Sec23ip SEC23-interacting protein, Rattus norvegicus [G3V8Q8]

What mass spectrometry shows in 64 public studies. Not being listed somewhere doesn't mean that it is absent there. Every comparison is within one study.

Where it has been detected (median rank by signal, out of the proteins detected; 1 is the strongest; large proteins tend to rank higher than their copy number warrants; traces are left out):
spermatids: no. 490 of 4200 (1 study)
spermatocytes: no. 510 of 4300 (1 study)
neurointermediate lobe of pituitary: no. 770 of 7400 (2 studies, 690 to 840)
prostate: no. 620 of 3900 (1 study)
submandibular gland: no. 700 of 4700 (1 study)
INS-1 cells: no. 760 of 5000 (1 study)
primitive heart tube: no. 940 of 7100 (1 study)
heart primordium: no. 1000 of 7200 (1 study)
RCS cells: no. 690 of 3400 (1 study)
INS-1E cells: no. 1200 of 6300 (2 studies, 1100 to 1200)
cortical neurons: no. 1100 of 4700 (1 study)
bone marrow mesenchymal stromal cells: no. 1400 of 7300 (1 study)
astrocytes: no. 1100 of 3700 (1 study)
lung: no. 1700 of 7600 (2 studies, 1400 to 2000)
right atrium: no. 1500 of 5700 (1 study)
cultured neuronal cells: no. 1600 of 6300 (1 study)
left atrium: no. 1500 of 5600 (1 study)
Sertoli cells: no. 1300 of 4400 (1 study)
biotube graft: no. 810 of 1600 (1 study)
testis: no. 1400 of 4400 (2 studies, 1200 to 1600)
ovary: no. 1100 of 2400 (1 study)
cardiomyocyte-neuron co-culture: no. 1100 of 2500 (1 study)
thymus: no. 1400 of 3800 (1 study)
cardiac fibroblasts: no. 1200 of 2800 (1 study)
PC12 cells: no. 1400 of 3700 (2 studies, 1400 to 1500)
cardiomyocytes: no. 1500 of 4000 (3 studies, 930 to 2500)
NR8383 cells: no. 1900 of 6000 (1 study)
left ventricle: no. 1800 of 5400 (1 study)
hippocampus: no. 1900 of 5600 (5 studies, 1300 to 2600)
spinal cord: no. 2100 of 6700 (2 studies, 1000 to 3100)
glomerulus: no. 2000 of 6200 (1 study)
frontal cortex: no. 2000 of 5800 (2 studies, 1800 to 2200)
right ventricle: no. 1900 of 5300 (1 study)
cochlea: no. 1200 of 2000 (1 study)
heart left ventricle: no. 1600 of 3400 (3 studies, 1400 to 2600)
R28 cells: no. 1800 of 4200 (1 study)
kidney: no. 2400 of 7300 (3 studies, 1900 to 2700)
liver: no. 1800 of 3700 (7 studies, 560 to 2100)
medial amygdala: no. 2100 of 4500 (1 study)
cerebellar white matter: no. 2200 of 4900 (1 study)
trigeminal ganglion: no. 2200 of 4800 (1 study)
atrial cardiomyocytes: no. 2100 of 4400 (1 study)
kidney tubules: no. 2500 of 5900 (1 study)
nucleus accumbens: no. 2700 of 5900 (2 studies, 2500 to 2800)
cerebellum molecular layer: no. 2500 of 5100 (1 study)
heart: no. 2600 of 4600 (5 studies, 1700 to 3000)
brain: no. 2400 of 3900 (3 studies, 2200 to 2700)

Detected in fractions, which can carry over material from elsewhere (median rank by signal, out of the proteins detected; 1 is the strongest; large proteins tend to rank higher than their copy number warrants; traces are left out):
INS-1E cells, cytoplasm: no. 760 of 6800 (1 study)
L6 myoblasts, membranes: no. 770 of 6200 (1 study)
INS-1E cells, membranes: no. 2500 of 9300 (1 study)

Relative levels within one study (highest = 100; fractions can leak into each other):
testis 100, lung 43, kidney 37, skeletal muscle 29
angiotumoroids 100, microvascular fragment spheroids 100, tumor cell spheroids 50
fractions of INS-1E cells: cytoplasm 100, whole 49, membranes 17, nucleus 6

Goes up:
angiotumoroid (tumor cells plus microvascular fragments) vs tumor cell spheroid — angiotumoroids of primary rat breast tumor cells co-cultured with adipose-derived microvascular fragments in low-attachment culture vs spheroids of primary rat breast tumor cells grown in low-attachment culture — 1.9-fold (n=4)

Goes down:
7-day myotubes vs undifferentiated myoblasts — membrane-enriched fraction of rat L6 myoblast cell line differentiated into myotubes — 1.4-fold (n=3)

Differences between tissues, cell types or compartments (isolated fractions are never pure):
cytoplasm vs total lysate — Rattus norvegicus INS-1E cells — 1.6-fold higher (n=3)
membrane fraction vs total lysate — Rattus norvegicus INS-1E cells — 3.4-fold lower (n=3)
nucleus vs total lysate — Rattus norvegicus INS-1E cells — 8.3-fold lower (n=3)
testis vs kidney — Rattus norvegicus — 2.8-fold higher (n=4)